Title: Mrm3 Mitochondrial rRNA methyltransferase 3, Cricetulus griseus

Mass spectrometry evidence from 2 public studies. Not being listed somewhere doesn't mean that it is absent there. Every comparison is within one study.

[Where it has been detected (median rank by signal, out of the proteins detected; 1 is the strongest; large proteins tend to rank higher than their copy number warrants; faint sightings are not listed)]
* CHO-K1GS cells | #2400 of 4700 (1 study)
* CHO-K1 cells | #2800 of 5500 (1 study)

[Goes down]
* stationary phase (168 h) vs exponential growth phase (96 h), in non-antibody-producing CHO-K1GS cells grown in shake-flask culture: 2.8-fold (n=4)